**NDUFB11 – NADH dehydrogenase (ubiquinone) 1 beta subcomplex, 11, 17.3kDa, Equus caballus [A0A9L0RT56]**

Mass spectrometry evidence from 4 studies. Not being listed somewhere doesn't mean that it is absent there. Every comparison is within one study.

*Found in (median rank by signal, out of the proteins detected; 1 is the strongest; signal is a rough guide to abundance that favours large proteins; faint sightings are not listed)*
right ventricle: no. 660 of 4600 (1 study)
left atrium: no. 730 of 3100 (3 studies, 660 to 1300)
left ventricle: no. 820 of 3600 (2 studies, 580 to 1100)
right atrium: no. 1000 of 3900 (2 studies, 740 to 1300)
deep digital flexor tendon: no. 1300 of 3900 (1 study)
common digital extensor tendon: no. 1500 of 3800 (1 study)
superficial digital flexor tendon: no. 1800 of 4600 (1 study)